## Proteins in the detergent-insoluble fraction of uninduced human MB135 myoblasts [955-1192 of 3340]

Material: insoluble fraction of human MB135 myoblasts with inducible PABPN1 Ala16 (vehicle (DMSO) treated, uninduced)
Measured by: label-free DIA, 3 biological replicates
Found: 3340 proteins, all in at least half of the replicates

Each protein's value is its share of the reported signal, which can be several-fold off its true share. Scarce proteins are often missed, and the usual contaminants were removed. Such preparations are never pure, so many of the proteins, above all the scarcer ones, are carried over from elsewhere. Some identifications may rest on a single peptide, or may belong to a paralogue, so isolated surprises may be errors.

EHD4 (EH domain-containing protein 4): 27 ppm, usual location: early endosome membrane and recycling endosome membrane; NOP53 (Ribosome biogenesis protein NOP53): 27 ppm, usual location: nucleus and nucleolus; SSR1 (Translocon-associated protein subunit alpha): 27 ppm, usual location: endoplasmic reticulum; PRDX4 (Peroxiredoxin-4): 27 ppm, usual location: cytoplasm and endoplasmic reticulum; NME1/NME2 (Nucleoside diphosphate kinase A): 27 ppm, usual location: cytoplasm and nucleus; IDH2 (Isocitrate dehydrogenase [NADP], mitochondrial): 27 ppm, usual location: mitochondrion; CSNK2A1 (Casein kinase II subunit alpha): 27 ppm, usual location: nucleus; SART1 (U4/U6.U5 tri-snRNP-associated protein 1): 27 ppm, usual location: nucleus; PRMT1 (Protein arginine N-methyltransferase 1): 27 ppm, usual location: nucleus and nucleoplasm; MDN1 (Midasin): 27 ppm, usual location: nucleus and nucleolus; PHB1 (Prohibitin 1): 27 ppm, usual location: mitochondrion and nucleus; LSM4 (U6 snRNA-associated Sm-like protein LSm4): 27 ppm, usual location: nucleus; HTRA2/HTRA3 (Serine protease HTRA2, mitochondrial): 27 ppm, usual location: mitochondrion and endoplasmic reticulum; ZMYM4 (Zinc finger MYM-type protein 4): 27 ppm; RPN2 (Dolichyl-diphosphooligosaccharide--protein glycosyltransferase subunit 2): 27 ppm, usual location: endoplasmic reticulum; PWP1 (Periodic tryptophan protein 1 homolog): 27 ppm, usual location: nucleus and nucleolus; ENO3 (Beta-enolase): 27 ppm, found in 2 of 3, usual location: cytoplasm; NCAM1 (Neural cell adhesion molecule 1): 27 ppm, usual location: cell membrane and secreted; KPNA6 (Importin subunit alpha-7): 26 ppm; AGPS (Alkyldihydroxyacetonephosphate synthase, peroxisomal): 26 ppm, usual location: peroxisome; RBM10 (RNA-binding protein 10): 26 ppm, usual location: nucleus; CENPI (Centromere protein I): 26 ppm, usual location: nucleus and chromosome; SND1 (Staphylococcal nuclease domain-containing protein 1): 26 ppm, usual location: cytoplasm and nucleus.
MAPK4 (Mitogen-activated protein kinase 4): 26 ppm, usual location: cytoplasm and nucleus; MTHFD1 (C-1-tetrahydrofolate synthase, cytoplasmic): 26 ppm, usual location: cytoplasm; ZC3H18 (Zinc finger CCCH domain-containing protein 18): 26 ppm, usual location: nucleus; P4HA1 (Prolyl 4-hydroxylase subunit alpha-1): 26 ppm, usual location: endoplasmic reticulum; DNASE1L1 (Deoxyribonuclease-1-like 1): 26 ppm, usual location: endoplasmic reticulum; HLTF (Helicase-like transcription factor): 26 ppm, usual location: cytoplasm and nucleus; PLK1 (Serine/threonine-protein kinase PLK1): 26 ppm, usual location: nucleus and chromosome; NUP153 (Nuclear pore complex protein Nup153): 26 ppm, usual location: nucleus and nuclear pore complex; CCN1 (CCN family member 1): 26 ppm, usual location: secreted; STMN1 (Stathmin): 26 ppm, usual location: cytoplasm and cytoskeleton; LARP7 (La-related protein 7): 26 ppm, usual location: nucleus and nucleoplasm; MYLK (Myosin light chain kinase, smooth muscle): 26 ppm, usual location: cytoplasm and cell projection; PRPF4 (U4/U6 small nuclear ribonucleoprotein Prp4): 26 ppm, usual location: nucleus; BAZ2A (Bromodomain adjacent to zinc finger domain protein 2A): 26 ppm, usual location: nucleus and nucleolus; SSR3 (Translocon-associated protein subunit gamma): 26 ppm, usual location: endoplasmic reticulum; DDX1 (ATP-dependent RNA helicase DDX1): 26 ppm, usual location: nucleus and cytoplasm; RAB7A (Ras-related protein Rab-7a): 26 ppm, usual location: cytoplasmic vesicle and phagosome membrane; SUV39H1 (Histone-lysine N-methyltransferase SUV39H1): 26 ppm, usual location: nucleus and nucleoplasm; PLRG1 (Pleiotropic regulator 1): 26 ppm, usual location: nucleus; ZNF22 (Zinc finger protein 22): 26 ppm, usual location: nucleus; NCOA5 (Nuclear receptor coactivator 5): 26 ppm, usual location: nucleus; KIF2C (Kinesin-like protein KIF2C): 25 ppm, usual location: cytoplasm and cytoskeleton; ZBTB38 (Zinc finger and BTB domain-containing protein 38): 25 ppm, usual location: nucleus and chromosome.
CYB5R1 (NADH-cytochrome b5 reductase 1): 25 ppm, usual location: membrane; FOSL2 (Fos-related antigen 2): 25 ppm, usual location: nucleus; AK3 (GTP:AMP phosphotransferase AK3, mitochondrial): 25 ppm, usual location: mitochondrion; CALHM5 (Calcium homeostasis modulator protein 5): 25 ppm, usual location: membrane; TMOD3 (Tropomodulin-3): 25 ppm, usual location: cytoplasm and cytoskeleton; CIRBP (Cold-inducible RNA-binding protein): 25 ppm, usual location: nucleus and nucleoplasm; EIF3C (Eukaryotic translation initiation factor 3 subunit C): 25 ppm, usual location: cytoplasm; GNL2 (Nucleolar GTP-binding protein 2): 25 ppm, usual location: nucleus and nucleolus; LAMA5 (Laminin subunit alpha-5): 25 ppm, usual location: secreted and extracellular space; ARL6IP5 (PRA1 family protein 3): 25 ppm, usual location: endoplasmic reticulum and cell membrane; METAP1 (Methionine aminopeptidase 1): 25 ppm, usual location: cytoplasm; MGST3 (Glutathione S-transferase 3, mitochondrial): 25 ppm, usual location: mitochondrion; SLC16A3 (Monocarboxylate transporter 4): 25 ppm, usual location: cell membrane and basolateral cell membrane; RNH1 (Ribonuclease inhibitor): 25 ppm, usual location: cytoplasm and nucleus; KHSRP/FUBP1 (Far upstream element-binding protein 2): 25 ppm, usual location: nucleus and cytoplasm; UPF1 (Regulator of nonsense transcripts 1): 25 ppm, usual location: cytoplasm and p-body; AHCY (Adenosylhomocysteinase): 25 ppm, usual location: cytoplasm and melanosome; CRTAP (Cartilage-associated protein): 25 ppm, usual location: secreted and extracellular space; SSR4 (Translocon-associated protein subunit delta): 25 ppm, usual location: endoplasmic reticulum; NOP9 (Nucleolar protein 9): 25 ppm; CSRP1 (Cysteine and glycine-rich protein 1): 25 ppm, usual location: nucleus; SKP1 (S-phase kinase-associated protein 1): 25 ppm; GPC1 (Glypican-1): 25 ppm, usual location: cell membrane and endosome.
PCNA (Proliferating cell nuclear antigen): 25 ppm, usual location: nucleus; ACOT7 (Cytosolic acyl coenzyme A thioester hydrolase): 25 ppm, usual location: cytoplasm and cytosol; HACD3 (Very-long-chain (3R)-3-hydroxyacyl-CoA dehydratase 3): 25 ppm, usual location: endoplasmic reticulum; CHAMP1 (Chromosome alignment-maintaining phosphoprotein 1): 24 ppm, usual location: nucleus and chromosome; EIF4H (Eukaryotic translation initiation factor 4H): 24 ppm, usual location: cytoplasm and perinuclear region; PAG1 (Phosphoprotein associated with glycosphingolipid-enriched microdomains 1): 24 ppm, usual location: cell membrane; LRRC57 (Leucine-rich repeat-containing protein 57): 24 ppm, usual location: membrane; GATAD2B (Transcriptional repressor p66-beta): 24 ppm, usual location: nucleus and chromosome; KMT2A (Histone-lysine N-methyltransferase 2A): 24 ppm, usual location: nucleus; CEP128 (Centrosomal protein of 128 kDa): 24 ppm, usual location: cytoplasm and cytoskeleton; MYOF (Myoferlin): 24 ppm, usual location: cell membrane and nucleus; MACF1 (Microtubule-actin cross-linking factor 1, isoforms 1/2/3/4/5): 24 ppm, usual location: cytoplasm and cytoskeleton; CCAR1 (Cell division cycle and apoptosis regulator protein 1): 24 ppm, usual location: cytoplasm and perinuclear region; CUL4B (Cullin-4B): 24 ppm, usual location: cytoplasm and nucleus; HMG20A (High mobility group protein 20A): 24 ppm, usual location: nucleus; C1orf174 (UPF0688 protein C1orf174): 24 ppm, usual location: nucleus; COL22A1 (Collagen alpha-1(XXII) chain): 24 ppm, usual location: secreted and extracellular space; DIDO1 (Death-inducer obliterator 1): 24 ppm, usual location: cytoplasm and nucleus; EIF4G2 (Eukaryotic translation initiation factor 4 gamma 2): 24 ppm; AFG3L2 (Mitochondrial inner membrane m-AAA protease component AFG3L2): 24 ppm, usual location: mitochondrion; RANGAP1 (Ran GTPase-activating protein 1): 24 ppm, usual location: cytoplasm and nucleus; ATP5F1C (ATP synthase F(1) complex subunit gamma, mitochondrial): 24 ppm, usual location: mitochondrion; SEMA7A (Semaphorin-7A): 24 ppm, usual location: cell membrane.
POLR2L (DNA-directed RNA polymerases I, II, and III subunit RPABC5): 24 ppm, usual location: nucleus and nucleolus; S100A10 (Protein S100-A10): 24 ppm; KIF14 (Kinesin-like protein KIF14): 24 ppm, usual location: nucleus and cytoplasm; ACO2 (Aconitate hydratase, mitochondrial): 24 ppm, usual location: mitochondrion; STAG2/STAG1 (Cohesin subunit SA-2): 24 ppm, usual location: nucleus and chromosome; ARGLU1 (Arginine and glutamate-rich protein 1): 24 ppm, usual location: nucleus and chromosome; PSMA6 (Proteasome subunit alpha type-6): 24 ppm, usual location: cytoplasm and nucleus; MIS18BP1 (Mis18-binding protein 1): 24 ppm, usual location: nucleus and chromosome; PARP2 (Poly [ADP-ribose] polymerase 2): 24 ppm, usual location: nucleus and chromosome; DDOST (Dolichyl-diphosphooligosaccharide--protein glycosyltransferase 48 kDa subunit): 24 ppm, usual location: endoplasmic reticulum; SUN1 (SUN domain-containing protein 1): 24 ppm, usual location: nucleus; CD109 (CD109 antigen): 24 ppm, usual location: cell membrane; PGM1 (Phosphoglucomutase-1): 24 ppm, usual location: cytoplasm; PSMC4 (26S proteasome regulatory subunit 6B): 24 ppm, usual location: cytoplasm and nucleus; TP53BP1 (TP53-binding protein 1): 23 ppm, usual location: nucleus and chromosome; TUBAL3/TUBA4A/TUBA1C (Tubulin alpha chain-like 3): 23 ppm, usual location: cytoplasm and cytoskeleton; PSMD13 (26S proteasome non-ATPase regulatory subunit 13): 23 ppm; ZNF384 (Zinc finger protein 384): 23 ppm, usual location: nucleus; GLS (Glutaminase kidney isoform, mitochondrial): 23 ppm, usual location: mitochondrion and cytoplasm; NKRF (NF-kappa-B-repressing factor): 23 ppm, usual location: nucleus and nucleolus; PSMD11 (26S proteasome non-ATPase regulatory subunit 11): 23 ppm, usual location: nucleus and cytoplasm; RARS1 (Arginine--tRNA ligase, cytoplasmic): 23 ppm, usual location: cytoplasm and cytosol; PHB2 (Prohibitin-2): 23 ppm, usual location: mitochondrion and cytoplasm.
MTX3 (Metaxin-3): 23 ppm, usual location: mitochondrion; VAT1 (Synaptic vesicle membrane protein VAT-1 homolog): 23 ppm, usual location: cytoplasm and mitochondrion; NDUFS3 (NADH dehydrogenase [ubiquinone] iron-sulfur protein 3, mitochondrial): 23 ppm, usual location: mitochondrion; RBM17 (Splicing factor 45): 23 ppm, usual location: nucleus; SEPTIN7 (Septin-7): 23 ppm, usual location: cytoplasm and chromosome; YWHAH (14-3-3 protein eta): 23 ppm; CENPM (Centromere protein M): 23 ppm, usual location: nucleus and cytoplasm; UBE2I (SUMO-conjugating enzyme UBC9): 23 ppm, usual location: nucleus and cytoplasm; TCP1 (T-complex protein 1 subunit alpha): 23 ppm, usual location: cytoplasm and cytosol; CCAR2 (Cell cycle and apoptosis regulator protein 2): 23 ppm, usual location: nucleus and cytoplasm; CCDC80 (Coiled-coil domain-containing protein 80): 23 ppm, usual location: secreted and extracellular space; PPP1R18 (Phostensin): 23 ppm, usual location: cytoplasm and cytoskeleton; RBM5 (RNA-binding protein 5): 23 ppm, usual location: nucleus; ACAT1 (Acetyl-CoA acetyltransferase, mitochondrial): 23 ppm, usual location: mitochondrion; SPOUT1 (28S rRNA (uridine-N(3))-methyltransferase): 23 ppm, usual location: cytoplasm and cytoskeleton; MCTS1 (Malignant T-cell-amplified sequence 1): 23 ppm, usual location: cytoplasm; UQCRFS1 (Cytochrome b-c1 complex subunit Rieske, mitochondrial): 23 ppm, usual location: mitochondrion; GNB2 (Guanine nucleotide-binding protein G(I)/G(S)/G(T) subunit beta-2): 23 ppm, usual location: cytoplasm and perinuclear region; PPIE (Peptidyl-prolyl cis-trans isomerase E): 23 ppm, usual location: nucleus; RFC5 (Replication factor C subunit 5): 22 ppm, usual location: nucleus; ACAA2 (3-ketoacyl-CoA thiolase, mitochondrial): 22 ppm, usual location: mitochondrion; TNPO1 (Transportin-1): 22 ppm, usual location: cytoplasm and nucleus; SPCS3 (Signal peptidase complex subunit 3): 22 ppm, found in 2 of 3, usual location: endoplasmic reticulum.
CAV2 (Caveolin-2): 22 ppm, usual location: nucleus and cytoplasm; MSH6 (DNA mismatch repair protein Msh6): 22 ppm, usual location: nucleus and chromosome; CHD1 (Chromodomain-helicase-DNA-binding protein 1): 22 ppm, usual location: nucleus and cytoplasm; KIF20A (Kinesin-like protein KIF20A): 22 ppm, usual location: Golgi and cytoplasm; DHX33 (ATP-dependent RNA helicase DHX33): 22 ppm, usual location: nucleus and nucleolus; CCT6A (T-complex protein 1 subunit zeta): 22 ppm, usual location: cytoplasm; ZNF428 (Zinc finger protein 428): 22 ppm; PUF60 (Poly(U)-binding-splicing factor PUF60): 22 ppm, usual location: nucleus; CLTA (Clathrin light chain A): 22 ppm, usual location: cytoplasmic vesicle membrane and membrane; URB1 (Nucleolar pre-ribosomal-associated protein 1): 22 ppm, usual location: nucleus and nucleolus; ETHE1 (Persulfide dioxygenase ETHE1, mitochondrial): 22 ppm, usual location: cytoplasm and nucleus; RBMS3 (RNA-binding motif, single-stranded-interacting protein 3): 22 ppm, found in 2 of 3, usual location: cytoplasm; ACADVL (Very long-chain specific acyl-CoA dehydrogenase, mitochondrial): 22 ppm, usual location: mitochondrion; SCRIB (Protein scribble homolog): 22 ppm, usual location: cell membrane and cell junction; ATP5F1D (ATP synthase F(1) complex subunit delta, mitochondrial): 22 ppm, usual location: mitochondrion; EIF4A2 (Eukaryotic initiation factor 4A-II): 22 ppm; ZNF207 (BUB3-interacting and GLEBS motif-containing protein ZNF207): 22 ppm, usual location: nucleus and chromosome; HSPE1 (10 kDa heat shock protein, mitochondrial): 22 ppm, usual location: mitochondrion; PSMB6 (Proteasome subunit beta type-6): 22 ppm, usual location: cytoplasm and nucleus; RAD50 (DNA repair protein RAD50): 22 ppm, usual location: nucleus and chromosome; SET (Protein SET): 22 ppm, usual location: cytoplasm and cytosol; THOC2 (THO complex subunit 2): 22 ppm, usual location: nucleus and cytoplasm; SEPTIN6/SEPTIN11 (Septin-6): 22 ppm, usual location: cytoplasm and cytoskeleton.
STT3A (Dolichyl-diphosphooligosaccharide--protein glycosyltransferase subunit STT3A): 22 ppm, usual location: endoplasmic reticulum; VPS4B/VPS4A (Vacuolar protein sorting-associated protein 4B): 22 ppm, usual location: late endosome membrane; ABCD3 (ATP-binding cassette sub-family D member 3): 22 ppm, usual location: peroxisome; ANTXR1 (Anthrax toxin receptor 1): 22 ppm, usual location: cell membrane and cell projection; CSTF3 (Cleavage stimulation factor subunit 3): 22 ppm, usual location: nucleus; AP2M1 (AP-2 complex subunit mu): 22 ppm, usual location: cell membrane and membrane; ZYX (Zyxin): 22 ppm, usual location: cytoplasm and cytoskeleton; HOXC13 (Homeobox protein Hox-C13): 22 ppm, usual location: nucleus; PHF2 (Lysine-specific demethylase PHF2): 22 ppm, usual location: nucleus and nucleolus; SEC31A (Protein transport protein Sec31A): 22 ppm, usual location: cytoplasm and cytoplasmic vesicle; CPNE3/CPNE2 (Copine-3): 22 ppm, usual location: nucleus and cytoplasm; PCNT (Pericentrin): 22 ppm, usual location: cytoplasm and cytoskeleton; TYMS (Thymidylate synthase): 22 ppm, found in 2 of 3, usual location: nucleus and cytoplasm; SEC61A1 (Protein transport protein Sec61 subunit alpha isoform 1): 22 ppm, usual location: endoplasmic reticulum; PSMD14 (26S proteasome non-ATPase regulatory subunit 14): 22 ppm; RRBP1 (Ribosome-binding protein 1): 22 ppm, usual location: endoplasmic reticulum; RTCB (RNA-splicing ligase RtcB homolog): 22 ppm, usual location: nucleus and cytoplasm; PPP1R12A (Protein phosphatase 1 regulatory subunit 12A): 21 ppm, usual location: cytoplasm and cytoskeleton; CENPQ (Centromere protein Q): 21 ppm, usual location: nucleus and chromosome; LOXL3 (Lysyl oxidase homolog 3): 21 ppm, usual location: secreted and extracellular space; RFC3 (Replication factor C subunit 3): 21 ppm, usual location: nucleus; JUND (Transcription factor JunD): 21 ppm, usual location: nucleus; PHF14 (PHD finger protein 14): 21 ppm, usual location: nucleus and chromosome.
GDI2 (Rab GDP dissociation inhibitor beta): 21 ppm, usual location: cytoplasm and membrane; POLDIP3 (Polymerase delta-interacting protein 3): 21 ppm, usual location: nucleus and cytoplasm; DYNLL2 (Dynein light chain 2, cytoplasmic): 21 ppm, usual location: cytoplasm and cytoskeleton; ARPC1B (Actin-related protein 2/3 complex subunit 1B): 21 ppm, usual location: cytoplasm and cytoskeleton; NUP43 (Nucleoporin Nup43): 21 ppm, usual location: chromosome and centromere; CCT2 (T-complex protein 1 subunit beta): 21 ppm, usual location: cytoplasm; NUP160 (Nuclear pore complex protein Nup160): 21 ppm, usual location: nucleus and nuclear pore complex; PSMD3 (26S proteasome non-ATPase regulatory subunit 3): 21 ppm; MYPN/PALLD (Myopalladin): 21 ppm, usual location: cytoplasm and nucleus; EIF2S1 (Eukaryotic translation initiation factor 2 subunit 1): 21 ppm, usual location: cytoplasm and stress granule; DPF2 (Zinc finger protein ubi-d4): 21 ppm, usual location: nucleus and cytoplasm; NUP54 (Nucleoporin p54): 21 ppm, usual location: nucleus and nuclear pore complex; CTNNA1 (Catenin alpha-1): 21 ppm, usual location: cytoplasm and cytoskeleton; TCF20 (Transcription factor 20): 21 ppm, usual location: nucleus; LGALS3 (Galectin-3): 21 ppm, usual location: cytoplasm and nucleus; ZMYND11 (Zinc finger MYND domain-containing protein 11): 21 ppm, usual location: nucleus and chromosome; HLA-G (HLA class I histocompatibility antigen, alpha chain G): 21 ppm, usual location: cell membrane and endoplasmic reticulum; COPA (Coatomer subunit alpha): 21 ppm, usual location: cytoplasm and Golgi; U2AF1 (Splicing factor U2AF 35 kDa subunit): 21 ppm, usual location: nucleus; CBX8 (Chromobox protein homolog 8): 21 ppm, usual location: nucleus; RPA3 (Replication protein A 14 kDa subunit): 21 ppm, usual location: nucleus; ELOB (Elongin-B): 21 ppm, usual location: nucleus; TPX2 (Targeting protein for Xklp2): 21 ppm, usual location: nucleus and cytoplasm.
CYCS (Cytochrome c): 21 ppm, usual location: mitochondrion; CCT7 (T-complex protein 1 subunit eta): 21 ppm, usual location: cytoplasm; SRSF6 (Serine/arginine-rich splicing factor 6): 21 ppm, usual location: nucleus; SRFBP1 (Serum response factor-binding protein 1): 21 ppm, usual location: cytoplasm and perinuclear region; UBN2 (Ubinuclein-2): 21 ppm; NIPBL (Nipped-B-like protein): 21 ppm, usual location: nucleus and chromosome; DYNC1LI2 (Cytoplasmic dynein 1 light intermediate chain 2): 21 ppm, usual location: cytoplasm and cytoskeleton; COPS7A (COP9 signalosome complex subunit 7a): 21 ppm, found in 2 of 3, usual location: cytoplasm and nucleus; RBM15 (RNA-binding protein 15): 21 ppm, usual location: nucleus and nucleoplasm; SEPTIN11 (Septin-11): 21 ppm, usual location: cytoplasm and cytoskeleton; AK1/AK5 (Adenylate kinase isoenzyme 1): 21 ppm, usual location: cytoplasm; UGP2 (UTP--glucose-1-phosphate uridylyltransferase): 21 ppm, usual location: cytoplasm; NMT1 (Glycylpeptide N-tetradecanoyltransferase 1): 21 ppm, found in 2 of 3, usual location: cytoplasm and cytosol; SAR1A (Small COPII coat GTPase SAR1A): 20 ppm, usual location: endoplasmic reticulum and Golgi; VAPA (Vesicle-associated membrane protein-associated protein A): 20 ppm, usual location: endoplasmic reticulum and cell membrane; C11orf98 (Uncharacterized protein C11orf98): 20 ppm; BZW1 (eIF5-mimic protein 2): 20 ppm; SMNDC1 (Survival of motor neuron-related-splicing factor 30): 20 ppm, usual location: nucleus and cajal body; ZFX (Zinc finger X-chromosomal protein): 20 ppm, usual location: nucleus; RAB2A/RAB2B (Ras-related protein Rab-2A): 20 ppm, usual location: endoplasmic reticulum and melanosome; FERMT3 (Fermitin family homolog 3): 20 ppm, usual location: cell projection and podosome; MAP3K5 (Mitogen-activated protein kinase kinase kinase 5): 20 ppm, usual location: cytoplasm and endoplasmic reticulum; SNRPA (U1 small nuclear ribonucleoprotein A): 20 ppm, usual location: nucleus.
HIBADH (3-hydroxyisobutyrate dehydrogenase, mitochondrial): 20 ppm, usual location: mitochondrion; SMC4 (Structural maintenance of chromosomes protein 4): 20 ppm, usual location: nucleus and cytoplasm; LOXL2 (Lysyl oxidase homolog 2): 20 ppm, usual location: secreted and extracellular space; P4HA2 (Prolyl 4-hydroxylase subunit alpha-2): 20 ppm, usual location: endoplasmic reticulum; SEC22B (Vesicle-trafficking protein SEC22b): 20 ppm, usual location: endoplasmic reticulum and Golgi; FKBP5 (Peptidyl-prolyl cis-trans isomerase FKBP5): 20 ppm, usual location: cytoplasm and nucleus; SRRT (Serrate RNA effector molecule homolog): 20 ppm, usual location: nucleus and nucleoplasm; C4A/C4B (Complement C4-A): 20 ppm, usual location: secreted and synapse.